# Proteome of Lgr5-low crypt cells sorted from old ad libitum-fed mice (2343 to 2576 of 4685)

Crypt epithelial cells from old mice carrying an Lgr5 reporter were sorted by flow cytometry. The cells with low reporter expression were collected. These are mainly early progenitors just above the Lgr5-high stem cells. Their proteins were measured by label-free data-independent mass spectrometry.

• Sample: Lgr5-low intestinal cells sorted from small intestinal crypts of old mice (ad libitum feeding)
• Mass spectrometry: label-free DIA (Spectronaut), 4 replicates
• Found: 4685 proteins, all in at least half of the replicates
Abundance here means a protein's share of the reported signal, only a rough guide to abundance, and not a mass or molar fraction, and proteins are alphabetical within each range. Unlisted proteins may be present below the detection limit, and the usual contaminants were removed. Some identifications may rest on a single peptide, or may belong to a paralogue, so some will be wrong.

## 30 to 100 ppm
Abraxas2 (BRISC complex subunit Abraxas 2) [Q3TCJ1]; Acp5 (Tartrate-resistant acid phosphatase type 5) [Q05117]; Adnp (Activity-dependent neuroprotector homeobox protein) [Q9Z103]; Ado (2-aminoethanethiol dioxygenase) [Q6PDY2]; Adpgk (ADP-dependent glucokinase) [Q8VDL4]; Agmat (Guanidino acid hydrolase, mitochondrial) [A2AS89]; Agr3 (Anterior gradient protein 3) [Q8R3W7]; Aip (AH receptor-interacting protein) [O08915]; Akap8 (A-kinase anchor protein 8) [Q9DBR0]; Amacr (Alpha-methylacyl-CoA racemase) [O09174]; Amdhd2 (N-acetylglucosamine-6-phosphate deacetylase) [Q8JZV7]; Amer1 (APC membrane recruitment protein 1) [Q7TS75]; Ap2a2 (AP-2 complex subunit alpha-2) [P17427]; Arfgef1 (Brefeldin A-inhibited guanine nucleotide-exchange protein 1) [G3X9K3]; Arpc5l (Actin-related protein 2/3 complex subunit 5-like protein) [Q9D898]; Ash2l (Set1/Ash2 histone methyltransferase complex subunit ASH2) [Q91X20]; Atg3 (Ubiquitin-like-conjugating enzyme ATG3) [Q9CPX6]; Babam1 (BRISC and BRCA1-A complex member 1) [Q3UI43]; Bcas2 (Pre-mRNA-splicing factor SPF27) [Q9D287]; Brcc3 (Lys-63-specific deubiquitinase BRCC36) [P46737]; Brix1 (Ribosome biogenesis protein BRX1 homolog) [Q9DCA5]; C1galt1 (Glycoprotein-N-acetylgalactosamine 3-beta-galactosyltransferase 1) [Q9JJ06]; Ca4 (Carbonic anhydrase 4) [Q64444]; Ca9 (Carbonic anhydrase 9) [Q8VHB5]; Camk1d (Calcium/calmodulin-dependent protein kinase type 1D) [Q8BW96]; Cask (Peripheral plasma membrane protein CASK) [O70589]; Cbr4 (3-oxoacyl-[acyl-carrier-protein] reductase) [Q91VT4]; Ccdc124 (Coiled-coil domain-containing protein 124) [Q9D8X2].
Ccl6 (C-C motif chemokine 6) [P27784]; Cdc73 (Parafibromin) [Q8JZM7]; Cers2 (Ceramide synthase 2) [Q924Z4]; Cgref1 (Cell growth regulator with EF hand domain protein 1) [Q8R1U2]; Chlsn (Cholesin) [Q9CXL3]; Chmp3 (Charged multivesicular body protein 3) [Q9CQ10]; Chmp6 (Charged multivesicular body protein 6) [P0C0A3]; Chordc1 (Cysteine and histidine-rich domain-containing protein 1) [Q9D1P4]; Cnot9 (CCR4-NOT transcription complex subunit 9) [Q9JKY0]; Cops8 (COP9 signalosome complex subunit 8) [Q8VBV7]; Coq3 (Ubiquinone biosynthesis O-methyltransferase, mitochondrial) [Q8BMS4]; Coro7 (Coronin-7) [Q9D2V7]; Cpq (Carboxypeptidase Q) [Q9WVJ3]; Cpsf7 (Cleavage and polyadenylation specificity factor subunit 7) [Q8BTV2]; Creb1 (Cyclic AMP-responsive element-binding protein 1) [Q01147]; Csnk1d (Casein kinase I isoform delta) [Q9DC28]; Csnk2a2 (Casein kinase II subunit alpha') [O54833]; Ctps1 (CTP synthase 1) [P70698]; Cul4a (Cullin-4A) [Q3TCH7]; Cyp4f3 (Cytochrome P450 4F3) [Q99N16]; Cyp4v2 (Cytochrome P450 4V2) [Q9DBW0]; Dctn4 (Dynactin subunit 4) [Q8CBY8]; Dctpp1 (dCTP pyrophosphatase 1) [Q9QY93]; Ddx47 (Probable ATP-dependent RNA helicase DDX47) [Q9CWX9]; Diaph1 (Protein diaphanous homolog 1) [O08808]; Dlg1 (Disks large homolog 1) [Q811D0]; Dmac1 (Distal membrane-arm assembly complex protein 1) [Q9CQ00]; Dnm3 (Dynamin-3) [Q8BZ98].
Dolpp1 (Dolichyldiphosphatase 1) [Q9JMF7]; Ebna1bp2 (Probable rRNA-processing protein EBP2) [Q9D903]; Eci2 (Enoyl-CoA delta isomerase 2) [Q9WUR2]; Ecsit (Evolutionarily conserved signaling intermediate in Toll pathway, mitochondrial) [Q9QZH6]; Eea1 (Early endosome antigen 1) [Q8BL66]; Ehd4 (EH domain-containing protein 4) [Q9EQP2]; Eloc (Elongin-C) [P83940]; Elp3 (Elongator complex protein 3) [Q9CZX0]; Enoph1 (Enolase-phosphatase E1) [Q8BGB7]; Ephb2 (Ephrin type-B receptor 2) [P54763]; Erbin (Erbin) [Q80TH2]; Ero1a (ERO1-like protein alpha) [Q8R180]; Exosc5 (Exosome complex component RRP46) [Q9CRA8]; Exosc6 (Exosome complex component MTR3) [Q8BTW3]; Exosc7 (Exosome complex exonuclease RRP42) [Q9D0M0]; Ezh2 (Histone-lysine N-methyltransferase EZH2) [Q61188]; Fabp5 (Fatty acid-binding protein 5) [Q05816]; Fads2 (Acyl-CoA 6-desaturase) [Q9Z0R9]; Fam107b (Protein FAM107B) [Q3TGF2]; Fam20b (Glycosaminoglycan xylosylkinase) [Q8VCS3]; Fam210a (Protein FAM210A) [Q8BGY7]; Fam50a (Protein FAM50A) [Q9WV03]; Fastkd2 (FAST kinase domain-containing protein 2, mitochondrial) [Q922E6]; Fbxo22 (F-box only protein 22) [Q78JE5]; Fmo5 (Flavin-containing monooxygenase 5) [P97872]; Fuca2 (Plasma alpha-L-fucosidase) [Q99KR8]; Fxn (Frataxin, mitochondrial) [O35943]; Galnt1 (Polypeptide N-acetylgalactosaminyltransferase 1) [O08912].
Galnt3 (Polypeptide N-acetylgalactosaminyltransferase 3) [P70419]; Gclc (Glutamate--cysteine ligase catalytic subunit) [P97494]; Gcnt3 (Beta-1,3-galactosyl-O-glycosyl-glycoprotein beta-1,6-N-acetylglucosaminyltransferase 3) [Q5JCT0]; Get4 (Golgi to ER traffic protein 4 homolog) [Q9D1H7]; Gid8 (Glucose-induced degradation protein 8 homolog) [Q9D7M1]; Glul (Glutamine synthetase) [P15105]; Gpaa1 (GPI-anchor transamidase component GPAA1) [Q9WTK3]; Gsdmd (Gasdermin-D) [Q9D8T2]; Gstk1 (Glutathione S-transferase kappa 1) [Q9DCM2]; Gusb (Beta-glucuronidase) [P12265]; H2-Aa (H-2 class II histocompatibility antigen, A-B alpha chain) [P14434]; H2-DMa (Class II histocompatibility antigen, M alpha chain) [P28078]; Hck (Tyrosine-protein kinase HCK) [P08103]; Hdhd2 (Haloacid dehalogenase-like hydrolase domain-containing protein 2) [Q3UGR5]; Herc4 (Probable E3 ubiquitin-protein ligase HERC4) [Q6PAV2]; Hid1 (Protein HID1) [Q8R1F6]; Hip1r (Huntingtin-interacting protein 1-related protein) [Q9JKY5]; Hnf4g (Hepatocyte nuclear factor 4-gamma) [Q9WUU6]; Hnrnph2 (Heterogeneous nuclear ribonucleoprotein H2) [P70333]; Hopx (Homeodomain-only protein) [Q8R1H0]; Hpcal1 (Hippocalcin-like protein 1) [P62748]; Hspbp1 (Hsp70-binding protein 1) [Q99P31]; Htra2 (Serine protease HTRA2, mitochondrial) [Q9JIY5]; Ifi35 (Interferon-induced 35 kDa protein homolog) [Q9D8C4]; Igf2bp3 (Insulin-like growth factor 2 mRNA-binding protein 3) [Q9CPN8]; Ilk (Scaffold protein ILK) [O55222]; Ilkap (Integrin-linked kinase-associated serine/threonine phosphatase 2C) [Q8R0F6]; Ints11 (Integrator complex subunit 11) [Q9CWS4].
Kif1b (Kinesin-like protein KIF1B) [Q60575]; Krr1 (KRR1 small subunit processome component homolog) [Q8BGA5]; Lactb2 (Endoribonuclease LACTB2) [Q99KR3]; Lamtor1 (Ragulator complex protein LAMTOR1) [Q9CQ22]; Lamtor5 (Ragulator complex protein LAMTOR5) [Q9D1L9]; Limk2 (LIM domain kinase 2) [O54785]; Lmf1 (Lipase maturation factor 1) [Q3U3R4]; Lonp2 (Lon protease homolog 2, peroxisomal) [Q9DBN5]; Lss (Lanosterol synthase) [Q8BLN5]; Macrod1 (ADP-ribose glycohydrolase MACROD1) [Q922B1]; Map3k20 (Mitogen-activated protein kinase kinase kinase 20) [Q9ESL4]; Map4 (Microtubule-associated protein 4) [P27546]; Mapk9 (Mitogen-activated protein kinase 9) [Q9WTU6]; Mbd2 (Methyl-CpG-binding domain protein 2) [Q9Z2E1]; Memo1 (Protein MEMO1) [Q91VH6]; Mfap1 (Microfibrillar-associated protein 1) [Q9CQU1]; Mia3 (Transport and Golgi organization protein 1 homolog) [Q8BI84]; Micu2 (Calcium uptake protein 2, mitochondrial) [Q8CD10]; Mien1 (Migration and invasion enhancer 1) [Q9CQ86]; Mix23 (Protein MIX23) [Q8R3Q6]; Mmgt1 (ER membrane protein complex subunit 5) [Q8K273]; Mogat2 (2-acylglycerol O-acyltransferase 2) [Q80W94]; Mrpl43 (Large ribosomal subunit protein mL43) [Q99N89]; Mrpl50 (Large ribosomal subunit protein mL50) [Q8VDT9]; Mrps2 (Small ribosomal subunit protein uS2m) [Q924T2]; Mrps24 (Small ribosomal subunit protein uS3m) [Q9CQV5]; Mrps7 (Small ribosomal subunit protein uS7m) [Q80X85]; Mvd (Diphosphomevalonate decarboxylase) [Q99JF5].
Nagk (N-acetyl-D-glucosamine kinase) [Q9QZ08]; Ncbp2 (Nuclear cap-binding protein subunit 2) [Q9CQ49]; Necap2 (Adaptin ear-binding coat-associated protein 2) [Q9D1J1]; Nipsnap2 (Protein NipSnap homolog 2) [O55126]; Nlrp6 (NACHT, LRR and PYD domains-containing protein 6) [Q91WS2]; Nme3 (Nucleoside diphosphate kinase 3) [Q9WV85]; Nmi (N-myc-interactor) [O35309]; Nsdhl (Sterol-4-alpha-carboxylate 3-dehydrogenase, decarboxylating) [Q9R1J0]; Nudcd1 (NudC domain-containing protein 1) [Q6PIP5]; Nudcd2 (NudC domain-containing protein 2) [Q9CQ48]; Nudt5 (ADP-sugar pyrophosphatase) [Q9JKX6]; Numb (Protein numb homolog) [Q9QZS3]; Nup107 (Nuclear pore complex protein Nup107) [Q8BH74]; Nup133 (Nuclear pore complex protein Nup133) [Q8R0G9]; Nup62 (Nuclear pore glycoprotein p62) [Q63850]; Ocln (Occludin) [Q61146]; Ormdl2 (ORM1-like protein 2) [Q9CQZ0]; Pbdc1 (Protein PBDC1) [Q9D0B6]; Pcbd2 (Pterin-4-alpha-carbinolamine dehydratase 2) [Q9CZL5]; Pdcd11 (Protein RRP5 homolog) [Q6NS46]; Pdk1 ([Pyruvate dehydrogenase (acetyl-transferring)] kinase isozyme 1, mitochondrial) [Q8BFP9]; Pdzd11 (PDZ domain-containing protein 11) [Q9CZG9]; Pelp1 (Proline-, glutamic acid- and leucine-rich protein 1) [Q9DBD5]; Pisd (Phosphatidylserine decarboxylase proenzyme, mitochondrial) [Q8BSF4]; Pof1b (Protein POF1B) [Q8K4L4]; Pold2 (DNA polymerase delta subunit 2) [O35654]; Polr2c (DNA-directed RNA polymerase II subunit RPB3) [P97760]; Ppcs (Phosphopantothenate--cysteine ligase) [Q8VDG5].
Ppm1a (Protein phosphatase 1A) [P49443]; Ppp4r2 (Serine/threonine-protein phosphatase 4 regulatory subunit 2) [Q0VGB7]; Praf2 (PRA1 family protein 2) [Q9JIG8]; Prpf4 (U4/U6 small nuclear ribonucleoprotein Prp4) [Q9DAW6]; Psmf1 (Proteasome inhibitor PI31 subunit) [Q8BHL8]; Ptpn2 (Tyrosine-protein phosphatase non-receptor type 2) [Q06180]; Pum3 (Pumilio homolog 3) [Q8BKS9]; Rab27a (Ras-related protein Rab-27A) [Q9ERI2]; Rad50 (DNA repair protein RAD50) [P70388]; Rbm10 (RNA-binding protein 10) [Q99KG3]; Rbm17 (Splicing factor 45) [Q8JZX4]; Rcor1 (REST corepressor 1) [Q8CFE3]; Rgs12 (Regulator of G-protein signaling 12) [Q8CGE9]; Rhot1 (Mitochondrial Rho GTPase 1) [Q8BG51]; Rock2 (Rho-associated protein kinase 2) [P70336]; Rpp30 (Ribonuclease P protein subunit p30) [O88796]; Rrp12 (RRP12-like protein) [Q6P5B0]; Rrs1 (Ribosome biogenesis regulatory protein homolog) [Q9CYH6]; Rsu1 (Ras suppressor protein 1) [Q01730]; Sar1a (Small COPII coat GTPase SAR1A) [P36536]; Scpep1 (Retinoid-inducible serine carboxypeptidase) [Q920A5]; Sdsl (Serine dehydratase-like) [Q8R238]; Sec62 (Translocation protein SEC62) [Q8BU14]; Selenof (Selenoprotein F) [Q9ERR7]; Selenot (Thioredoxin reductase-like selenoprotein T) [P62342]; Sf3b5 (Splicing factor 3B subunit 5) [Q923D4]; Sin3a (Paired amphipathic helix protein Sin3a) [Q60520]; Sirt4 (NAD-dependent protein lipoamidase sirtuin-4, mitochondrial) [Q8R216].
Skic8 (Superkiller complex protein 8) [Q9ERF3]; Slbp (Histone RNA hairpin-binding protein) [P97440]; Slc25a12 (Electrogenic aspartate/glutamate antiporter SLC25A12, mitochondrial) [Q8BH59]; Slc31a1 (High affinity copper uptake protein 1) [Q8K211]; Slc39a11 (Zinc transporter ZIP11) [Q8BWY7]; Smpd2 (Sphingomyelin phosphodiesterase 2) [O70572]; Smpd4 (Sphingomyelin phosphodiesterase 4) [Q6ZPR5]; Smyd5 (Protein-lysine N-trimethyltransferase SMYD5) [Q3TYX3]; Soat1 (Sterol O-acyltransferase 1) [Q61263]; Stat6 (Signal transducer and transcription activator 6) [P52633]; Stx4 (Syntaxin-4) [P70452]; Supt5h (Transcription elongation factor SPT5) [O55201]; Tbl3 (Transducin beta-like protein 3) [Q8C4J7]; Thoc6 (THO complex subunit 6 homolog) [Q5U4D9]; Timm17a (Mitochondrial import inner membrane translocase subunit Tim17-A) [Q9Z0V8]; Tk1 (Thymidine kinase, cytosolic) [P04184]; Tmbim6 (Bax inhibitor 1) [Q9D2C7]; Tmed3 (Transmembrane emp24 domain-containing protein 3) [Q78IS1]; Tmed5 (Transmembrane emp24 domain-containing protein 5) [Q9CXE7]; Tmprss4 (Transmembrane protease serine 4) [Q8VCA5]; Tppp3 (Tubulin polymerization-promoting protein family member 3) [Q9CRB6]; Trim25 (E3 ubiquitin/ISG15 ligase TRIM25) [Q61510]; Trmt10c (tRNA methyltransferase 10 homolog C) [Q3UFY8]; Trnt1 (CCA tRNA nucleotidyltransferase 1, mitochondrial) [Q8K1J6]; Tsnax (Translin-associated protein X) [Q9QZE7]; Ttll12 (Tubulin--tyrosine ligase-like protein 12) [Q3UDE2]; Txndc9 (Thioredoxin domain-containing protein 9) [Q9CQ79]; Tyms (Thymidylate synthase) [P07607].
Ubr4 (E3 ubiquitin-protein ligase UBR4) [A2AN08]; Usp15 (Ubiquitin carboxyl-terminal hydrolase 15) [Q8R5H1]; Usp47 (Ubiquitin carboxyl-terminal hydrolase 47) [Q8BY87]; Wdr18 (WD repeat-containing protein 18) [Q4VBE8]; Wdr3 (WD repeat-containing protein 3) [Q8BHB4]; Yipf5 (Protein YIPF5) [Q9EQQ2]; Ythdf2 (YTH domain-containing family protein 2) [Q91YT7]; Zcchc8 (Zinc finger CCHC domain-containing protein 8) [Q9CYA6]; Znf326 (DBIRD complex subunit ZNF326) [O88291]; Zw10 (Centromere/kinetochore protein zw10 homolog) [O54692].